RGD1310352 – Protein RGD1310352, Rattus norvegicus

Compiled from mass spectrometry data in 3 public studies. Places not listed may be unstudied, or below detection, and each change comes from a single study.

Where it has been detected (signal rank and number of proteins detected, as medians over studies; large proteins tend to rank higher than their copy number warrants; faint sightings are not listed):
* heart primordium [#4400 of 7200 (1 study)]
* primitive heart tube [#4700 of 7100 (1 study)]

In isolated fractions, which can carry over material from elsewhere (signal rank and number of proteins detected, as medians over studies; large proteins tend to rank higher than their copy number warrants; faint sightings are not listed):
* L6 myoblasts, membranes [#1600 of 6200 (1 study)]

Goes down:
* thapsigargin 200 nM (16 h) vs untreated — rat INS-1E insulinoma cells — 2-fold (n=2)
* thapsigargin 200 nM (24 h) vs untreated — rat INS-1E insulinoma cells — 2.3-fold (n=2)
* 7-day myotubes vs undifferentiated myoblasts — membrane-enriched fraction of rat L6 myoblast cell line differentiated into myotubes — 1.5-fold (n=3)